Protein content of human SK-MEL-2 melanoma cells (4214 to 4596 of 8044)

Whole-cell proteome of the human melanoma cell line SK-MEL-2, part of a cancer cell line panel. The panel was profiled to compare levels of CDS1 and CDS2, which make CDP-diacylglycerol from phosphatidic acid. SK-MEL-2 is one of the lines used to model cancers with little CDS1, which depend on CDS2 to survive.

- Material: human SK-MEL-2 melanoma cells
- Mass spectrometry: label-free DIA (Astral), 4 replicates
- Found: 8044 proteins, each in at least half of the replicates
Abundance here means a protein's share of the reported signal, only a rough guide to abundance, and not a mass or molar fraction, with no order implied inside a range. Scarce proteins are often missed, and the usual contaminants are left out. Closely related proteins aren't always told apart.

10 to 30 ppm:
AP2-associated protein kinase 1 (AAK1); Mitochondrial potassium channel ATP-binding subunit (ABCB8); Lysosomal cobalamin transporter ABCD4 (ABCD4); Monoacylglycerol lipase ABHD6 (ABHD6); Abl interactor 2 (ABI2); Medium-chain acyl-CoA ligase ACSF2, mitochondrial (ACSF2); Acetyl-coenzyme A synthetase 2-like, mitochondrial (ACSS1); Disintegrin and metalloproteinase domain-containing protein 17 (ADAM17); ATPase family gene 2 protein homolog B (AFG2B); N(4)-(beta-N-acetylglucosaminyl)-L-asparaginase (AGA); Protein argonaute-2 (AGO2); 1-acyl-sn-glycerol-3-phosphate acyltransferase gamma (AGPAT3); A-kinase anchor protein 1, mitochondrial (AKAP1); A-kinase anchor protein 10, mitochondrial (AKAP10); Alpha-1,2-mannosyltransferase ALG9 (ALG9).
Anaphase-promoting complex subunit 4 (ANAPC4); Anaphase-promoting complex subunit 5 (ANAPC5); Ankyrin repeat domain-containing protein 50 (ANKRD50); Anoctamin-6 (ANO6); AP-1 complex subunit gamma-like 2 (AP1G2); Adenomatous polyposis coli protein (APC); Rho GTPase-activating protein 35 (ARHGAP35); Rho guanine nucleotide exchange factor 18 (ARHGEF18); Rho guanine nucleotide exchange factor 28 (ARHGEF28); Rho guanine nucleotide exchange factor 40 (ARHGEF40); Armadillo repeat-containing X-linked protein 2 (ARMCX2); Armadillo-like helical domain-containing protein 3 (ARMH3); Beta-arrestin-1 (ARRB1); Arylsulfatase L (ARSL); Ankyrin repeat and SOCS box protein 6 (ASB6).
Activating signal cointegrator 1 complex subunit 2 (ASCC2); Histone chaperone ASF1B (ASF1B); Set1/Ash2 histone methyltransferase complex subunit ASH2 (ASH2L); Arginyl-tRNA--protein transferase 1 (ATE1); Cysteine protease ATG4B (ATG4B); Plasma membrane calcium-transporting ATPase 2 (ATP2B2); Copper-transporting ATPase 1 (ATP7A); ATP synthase mitochondrial F1 complex assembly factor 1 (ATPAF1); Serine/threonine-protein kinase ATR (ATR); Ataxin-3 (ATXN3); Ataxin-7-like protein 3B (ATXN7L3B); Aurora kinase A (AURKA); Aurora kinase B (AURKB); Late secretory pathway protein AVL9 homolog (AVL9); Beta-1,4-galactosyltransferase 7 (B4GALT7).
Beta-1,4-glucuronyltransferase 1 (B4GAT1); BCAS3 microtubule associated cell migration factor (BCAS3); Branched-chain alpha-ketoacid dehydrogenase kinase (BCKDK); BSD domain-containing protein 1 (BSDC1); F-box/WD repeat-containing protein 1A (BTRC/FBXW11); Mitotic checkpoint serine/threonine-protein kinase BUB1 beta (BUB1B); UPF0711 protein C18orf21 (C18orf21); UPF0729 protein C18orf32 (C18orf32); Uncharacterized protein C1orf198 (C1orf198); C2 domain-containing protein 5 (C2CD5); Calmodulin-regulated spectrin-associated protein 2 (CAMSAP2); F-actin-uncapping protein LRRC16A (CARMIL1); Caspase-6 (CASP6); E3 ubiquitin-protein ligase Hakai (CBLL1); Cyclin-D1-binding protein 1 (CCNDBP1).
Cyclin-Y (CCNY); Copper chaperone for superoxide dismutase (CCS); Myeloid cell surface antigen CD33 (CD33); Codanin-1 (CDAN1); Anaphase-promoting complex subunit CDC26 (CDC26); Hsp90 co-chaperone Cdc37-like 1 (CDC37L1); Cell division cycle-associated protein 2 (CDCA2); Sororin (CDCA5); Cyclin-dependent kinase 12 (CDK12); Tumor suppressor ARF (CDKN2A); Phosphatidate cytidylyltransferase 2 (CDS2); Centrosomal protein of 41 kDa (CEP41); Centrosomal protein 43 (CEP43); Centrosomal protein of 97 kDa (CEP97); Chromatin assembly factor 1 subunit A (CHAF1A).
MICOS complex subunit MIC25 (CHCHD6); Chromodomain-helicase-DNA-binding protein 2 (CHD2); Chromosome transmission fidelity protein 18 homolog (CHTF18); Protein capicua homolog (CIC); CDGSH iron-sulfur domain-containing protein 3, mitochondrial (CISD3); Cytoskeleton-associated protein 2 (CKAP2); CLIP-associating protein 2 (CLASP2); H(+)/Cl(-) exchange transporter 5 (CLCN5); Calmin (CLMN); CCR4-NOT transcription complex subunit 4 (CNOT4); CCR4-NOT transcription complex subunit 9 (CNOT9); 2',3'-cyclic-nucleotide 3'-phosphodiesterase (CNP); Conserved oligomeric Golgi complex subunit 3 (COG3); COMM domain-containing protein 3 (COMMD3); 2-methoxy-6-polyprenyl-1,4-benzoquinol methylase, mitochondrial (COQ5).
NADPH-dependent 3-demethoxyubiquinone 3-hydroxylase, mitochondrial (COQ7); Carbamoyl-phosphate synthase [ammonia], mitochondrial (CPS1); Ceramide-1-phosphate transfer protein (CPTP); Carnitine O-acetyltransferase (CRAT); Cancer/testis antigen 55 (CT55); Procathepsin L (CTSL); Cytoplasmic tRNA 2-thiolation protein 1 (CTU1); Death-associated protein 1 (DAP); Drebrin-like protein (DBNL); DET1- and DDB1-associated protein 1 (DDA1); Putative hydrolase DDAH2 (DDAH2); Probable ATP-dependent RNA helicase DDX28 (DDX28); Probable ATP-dependent RNA helicase DDX49 (DDX49); Probable ATP-dependent RNA helicase DDX59 (DDX59); Sphingolipid delta(4)-desaturase DES1 (DEGS1).
Dehydrogenase/reductase SDR family member 11 (DHRS11); Endoribonuclease Dicer (DICER1); DIS3-like exonuclease 2 (DIS3L2); Disks large-associated protein 4 (DLGAP4); DNL-type zinc finger protein (DNLZ); Deoxyhypusine hydroxylase (DOHH); 2-(3-amino-3-carboxypropyl)histidine synthase subunit 1 (DPH1); 2-(3-amino-3-carboxypropyl)histidine synthase subunit 2 (DPH2); Kinetochore-associated protein DSN1 homolog (DSN1); Evolutionarily conserved signaling intermediate in Toll pathway, mitochondrial (ECSIT); Protein ECT2 (ECT2); Histone-lysine N-methyltransferase EHMT2 (EHMT2); EGF domain-specific O-linked N-acetylglucosamine transferase (EOGT); Protein 4.1 (EPB41); Ectopic P granules protein 5 homolog (EPG5).
Ephrin type-A receptor 2 (EPHA2); Epsin-2 (EPN2); Protein phosphatase EYA3 (EYA3); Acyl-CoA (8-3)-desaturase (FADS1); Protein FAM107B (FAM107B); Serine protease FAM111B (FAM111B); Fidgetin-like protein 1 (FIGNL1); Formin-like protein 2 (FMNL2); Formin-binding protein 1 (FNBP1); Protein farnesyltransferase subunit beta (FNTB); Ferritin heavy chain (FTH1); Polypeptide N-acetylgalactosaminyltransferase 1 (GALNT1); Glycine--tRNA ligase (GARS1); FAD-linked sulfhydryl oxidase ALR (GFER); ADP-ribosylation factor-binding protein GGA1 (GGA1).
ARF GTPase-activating protein GIT2 (GIT2); Guanine nucleotide-binding protein subunit beta-like protein 1 (GNB1L); Dihydroxyacetone phosphate acyltransferase (GNPAT); Golgi membrane protein 1 (GOLM1); GPALPP motifs-containing protein 1 (GPALPP1); Golgi pH regulator A (GPR89A/GPR89B); Glutathione S-transferase Mu 3 (GSTM3); General transcription factor 3C polypeptide 3 (GTF3C3); Histone H2B type 3-B (H2BC26/H2BC20P/H2BC19P); GDH/6PGL endoplasmic bifunctional protein (H6PD); HAUS augmin-like complex subunit 4 (HAUS4); HAUS augmin-like complex subunit 8 (HAUS8); Guanosine-3',5'-bis(diphosphate) 3'-pyrophosphohydrolase MESH1 (HDDC3); Haloacid dehalogenase-like hydrolase domain-containing protein 3 (HDHD3); HEAT repeat-containing protein 5A (HEATR5A).
Lymphoid-specific helicase (HELLS); Hypoxia-inducible factor 1-alpha inhibitor (HIF1AN); Abasic site processing protein HMCES (HMCES); Hydroxymethylglutaryl-CoA lyase, mitochondrial (HMGCL); Heat shock factor protein 1 (HSF1); Interferon-induced protein with tetratricopeptide repeats 3 (IFIT3); Intraflagellar transport protein 25 homolog (IFT25); Immunoglobulin superfamily member 3 (IGSF3); Immunoglobulin superfamily member 8 (IGSF8); Interleukin-13 receptor subunit alpha-2 (IL13RA2); Interleukin-18 (IL18); Importin-13 (IPO13); Interferon-stimulated gene 20 kDa protein (ISG20); Inositol 1,4,5-trisphosphate-gated calcium channel ITPR2 (ITPR2); E3 ubiquitin-protein ligase Jade-2 (JADE2).
Transcription factor JunB (JUNB); KN motif and ankyrin repeat domain-containing protein 2 (KANK2); Histone acetyltransferase KAT2A (KAT2A); Small kinetochore-associated protein (KNSTRN); Ragulator complex protein LAMTOR1 (LAMTOR1); Ragulator complex protein LAMTOR5 (LAMTOR5); Lymphoid enhancer-binding factor 1 (LEF1); Leukocyte receptor cluster member 1 (LENG1); Lysophosphatidylcholine acyltransferase 1 (LPCAT1); Protein LRATD2 (LRATD2); DISP complex protein LRCH3 (LRCH3); Protein LSM14 homolog B (LSM14B); Mannosyl-oligosaccharide 1,2-alpha-mannosidase IB (MAN1A2); Mitogen-activated protein kinase kinase kinase kinase 4 (MAP4K4); Mitogen-activated protein kinase 9 (MAPK9).
MAP kinase-activated protein kinase 2 (MAPKAPK2); Microtubule-associated protein RP/EB family member 3 (MAPRE3); Mediator of RNA polymerase II transcription subunit 1 (MED1); Mediator of RNA polymerase II transcription subunit 17 (MED17); Mediator of RNA polymerase II transcription subunit 18 (MED18); Mediator of RNA polymerase II transcription subunit 23 (MED23); Menin (MEN1); Lysosomal dipeptide transporter MFSD1 (MFSD1); MICOS complex subunit MIC10 (MICOS10); Calcium uptake protein 1, mitochondrial (MICU1); GATOR2 complex protein MIOS (MIOS); Muskelin (MKLN1); Melanophilin (MLPH); Target of rapamycin complex subunit LST8 (MLST8); Cyanocobalamin reductase / alkylcobalamin dealkylase (MMACHC).
Protein MMS22-like (MMS22L); Molybdenum cofactor sulfurase (MOCOS); MORC family CW-type zinc finger protein 3 (MORC3); Large ribosomal subunit protein bL35m (MRPL35); DNA mismatch repair protein Msh3 (MSH3); Microtubule cross-linking factor 2 (MTCL2); Microtubule-associated tumor suppressor 1 (MTUS1); Multivesicular body subunit 12A (MVB12A); Mevalonate kinase (MVK); Myeloid differentiation primary response protein MyD88 (MYD88); Myelin expression factor 2 (MYEF2); Mitotic-spindle organizing protein 2B (MZT2B/MZT2A); N-alpha-acetyltransferase 30 (NAA30); N-acylethanolamine-hydrolyzing acid amidase (NAAA); N-acetylglucosamine-1-phosphodiester alpha-N-acetylglucosaminidase (NAGPA).
Neuron navigator 3 (NAV3); Nuclear cap-binding protein subunit 3 (NCBP3); Nuclear receptor corepressor 1 (NCOR1); NADH dehydrogenase [ubiquinone] 1 alpha subcomplex assembly factor 3 (NDUFAF3); NADH dehydrogenase [ubiquinone] 1 beta subcomplex subunit 8, mitochondrial (NDUFB8); Neuralized-like protein 4 (NEURL4); NFATC2-interacting protein (NFATC2IP); NF-X1-type zinc finger protein NFXL1 (NFXL1); Non-homologous end-joining factor 1 (NHEJ1); Nucleoside diphosphate kinase 6 (NME6); Nucleolar protein 8 (NOL8); Nucleolar protein 9 (NOP9); Nuclear receptor subfamily 2 group C member 2 (NR2C2); Nuclear respiratory factor 1 (NRF1); Histone-lysine N-methyltransferase NSD2 (NSD2).
Histone-lysine N-methyltransferase NSD3 (NSD3); Protein N-terminal asparagine amidohydrolase (NTAN1); Protein N-terminal glutamine amidohydrolase (NTAQ1); Protein odr-4 homolog (ODR4); Olfactory receptor 1L8 (OR1L8); tRNA N6-adenosine threonylcarbamoyltransferase, mitochondrial (OSGEPL1); Oligosaccharyltransferase complex subunit OSTC (OSTC); OTU domain-containing protein 5 (OTUD5); 3-oxoacyl-[acyl-carrier-protein] synthase, mitochondrial (OXSM); P2X purinoceptor 7 (P2RX7); Protein mono-ADP-ribosyltransferase PARP12 (PARP12); Protein mono-ADP-ribosyltransferase PARP9 (PARP9); Pre-B-cell leukemia transcription factor-interacting protein 1 (PBXIP1); All trans-polyprenyl-diphosphate synthase PDSS1 (PDSS1); Retrotransposon-derived protein PEG10 (PEG10).
PHD finger protein 10 (PHF10); PHD finger protein 3 (PHF3); Pleckstrin homology-like domain family B member 1 (PHLDB1); Piezo-type mechanosensitive ion channel component 1 (PIEZO1); Phosphatidylinositol 4-phosphate 5-kinase type-1 alpha (PIP5K1A/PIPSL); Pyruvate kinase PKLR (PKLR); Putative phospholipase B-like 2 (PLBD2); Pleckstrin homology domain-containing family F member 1 (PLEKHF1); Plexin-D1 (PLXND1); Pogo transposable element with KRAB domain (POGK); DNA polymerase delta subunit 3 (POLD3); DNA-directed RNA polymerase II subunit RPB9 (POLR2I); DNA-directed RNA polymerase III subunit RPC7 (POLR3G); Liprin-alpha-3 (PPFIA3); RING-type E3 ubiquitin-protein ligase PPIL2 (PPIL2).
Peptidyl-prolyl cis-trans isomerase-like 3 (PPIL3); Protein phosphatase 1 regulatory subunit 21 (PPP1R21); Protein phosphatase 1 regulatory subunit 37 (PPP1R37); Polyglutamine-binding protein 1 (PQBP1); Prolyl endopeptidase-like (PREPL); cAMP-dependent protein kinase catalytic subunit alpha (PRKACA); Pre-mRNA-processing factor 39 (PRPF39); Phosphoribosyl pyrophosphate synthase-associated protein 2 (PRPSAP2); Tyrosine-protein phosphatase non-receptor type 14 (PTPN14); Glutamine and serine-rich protein 1 (QSER1); R3H and coiled-coil domain-containing protein 1 (R3HCC1); Ras-related protein Rab-34 (RAB34); Rab GTPase-binding effector protein 1 (RABEP1); Rab GTPase-activating protein 1 (RABGAP1); Ral GTPase-activating protein subunit beta (RALGAPB).
Probable arginine--tRNA ligase, mitochondrial (RARS2); Serine hydrolase RBBP9 (RBBP9); RNA-binding protein 45 (RBM45); Receptor expression-enhancing protein 4 (REEP4); Receptor expression-enhancing protein 6 (REEP6); MHC class II regulatory factor RFX1 (RFX1); Rho-related GTP-binding protein RhoB (RHOB); RNA ligase 1 (RLIG1); Ribonuclease H2 subunit C (RNASEH2C); E3 ubiquitin-protein ligase RNF181 (RNF181); mRNA-capping enzyme (RNGTT); Lysine-specific demethylase 9 (RSBN1); Sarcoma antigen 1 (SAGE1); Sterile alpha motif domain-containing protein 9 (SAMD9); Histone deacetylase complex subunit SAP130 (SAP130).
Histone deacetylase complex subunit SAP30 (SAP30); Protein strawberry notch homolog 1 (SBNO1); Scinderin (SCIN); Selenocysteine lyase (SCLY); Epimerase family protein SDR39U1 (SDR39U1); Selenoprotein F (SELENOF); Selenide, water dikinase 2 (SEPHS2); N-lysine methyltransferase SETD6 (SETD6); SHC-transforming protein 1 (SHC1); Leucine-rich repeat protein SHOC-2 (SHOC2); Mitochondrial ornithine transporter 1 (SLC25A15); Mitochondrial thiamine pyrophosphate carrier (SLC25A19); Long-chain fatty acid transport protein 1 (SLC27A1); Solute carrier family 52, riboflavin transporter, member 2 (SLC52A2); Cystine/glutamate transporter (SLC7A11).
Y+L amino acid transporter 2 (SLC7A6); Sodium/hydrogen exchanger 6 (SLC9A6); Structural maintenance of chromosomes protein 5 (SMC5); Histone-lysine N-methyltransferase SMYD3 (SMYD3); Beta-1-syntrophin (SNTB1); Transcription factor Sp1 (SP1); Transcription factor Sp3 (SP3); Spindlin-1 (SPIN1); Squalene monooxygenase (SQLE); Type 2 lactosamine alpha-2,3-sialyltransferase (ST3GAL6); STARD3 N-terminal-like protein (STARD3NL); StAR-related lipid transfer protein 7, mitochondrial (STARD7); Signal transducer and activator of transcription 5A (STAT5A/STAT5B); Starch-binding domain-containing protein 1 (STBD1); Syntaxin-10 (STX10).
Surfeit locus protein 1 (SURF1); Polycomb protein SUZ12 (SUZ12); Synaptotagmin-like protein 4 (SYTL4); Transcription initiation factor TFIID subunit 10 (TAF10); Transcription initiation factor TFIID subunit 5 (TAF5); Threonine--tRNA ligase, mitochondrial (TARS2); TBC1 domain family member 23 (TBC1D23); TBC1 domain family member 25 (TBC1D25); Transcription elongation factor A protein-like 4 (TCEAL4); 52 kDa repressor of the inhibitor of the protein kinase (THAP12); Threonine synthase-like 1 (THNSL1); Tight junction-associated protein 1 (TJAP1); Transmembrane 7 superfamily member 3 (TM7SF3); Transmembrane protein 135 (TMEM135); Transmembrane protein 161A (TMEM161A).
Putative divalent cation/proton antiporter TMEM165 (TMEM165); Transmembrane protein 223 (TMEM223); Mechanosensitive cation channel TMEM63A (TMEM63A); Mechanosensitive cation channel TMEM63B (TMEM63B); Proton-transporting V-type ATPase complex assembly regulator TMEM9 (TMEM9); Protein O-mannosyl-transferase TMTC2 (TMTC2); Protein O-mannosyl-transferase TMTC3 (TMTC3); 182 kDa tankyrase-1-binding protein (TNKS1BP1); Toll-interacting protein (TOLLIP); TOM1-like protein 2 (TOM1L2); Tumor protein p63-regulated gene 1-like protein (TPRG1L); E3 ubiquitin-protein ligase TRAF7 (TRAF7); TRAF-type zinc finger domain-containing protein 1 (TRAFD1); Tripartite motif-containing protein 26 (TRIM26); Tripartite motif-containing protein 3 (TRIM3).
Tripartite motif-containing protein 5 (TRIM5); E3 ubiquitin-protein ligase TRIM65 (TRIM65); Cdc42-interacting protein 4 (TRIP10); tRNA (guanine(37)-N(1))-methyltransferase (TRMT5); Transformation/transcription domain-associated protein (TRRAP); Testis-specific Y-encoded-like protein 5 (TSPYL5); Dual specificity protein kinase TTK (TTK); Tumor suppressor candidate 2 (TUSC2); tRNA wybutosine-synthesizing protein 3 homolog (TYW3); Ubiquitin domain-containing protein UBFD1 (UBFD1); 2-hydroxyacylsphingosine 1-beta-galactosyltransferase (UGT8); E3 ubiquitin-protein ligase UHRF2 (UHRF2); Ubiquitin carboxyl-terminal hydrolase 13 (USP13); Ubiquitin carboxyl-terminal hydrolase 19 (USP19); Ubiquitin carboxyl-terminal hydrolase 36 (USP36).
Valine--tRNA ligase, mitochondrial (VARS2); Deubiquitinating protein VCPIP1 (VCPIP1); Vacuole membrane protein 1 (VMP1); Intermembrane lipid transfer protein VPS13C (VPS13C); Vacuolar protein sorting-associated protein 51 homolog (VPS51); WD repeat-containing protein 20 (WDR20); WD repeat-containing protein 35 (WDR35); WD repeat-containing protein 62 (WDR62); Protein wntless homolog (WLS); DNA repair protein complementing XP-C cells (XPC); YEATS domain-containing protein 4 (YEATS4); Protein YIPF3 (YIPF3); Splicing factor YJU2 (YJU2); Protein yippee-like 5 (YPEL5); Zinc finger CCHC-type and RNA-binding motif-containing protein 1 (ZCRB1).
AN1-type zinc finger protein 1 (ZFAND1); Abscission/NoCut checkpoint regulator (ZFYVE19); Zinc finger MYM-type protein 3 (ZMYM3); Zinc finger protein 148 (ZNF148); Zinc finger protein 346 (ZNF346); Zinc finger protein 512 (ZNF512); NFX1-type zinc finger-containing protein 1 (ZNFX1); Box C/D snoRNA protein 1 (ZNHIT6).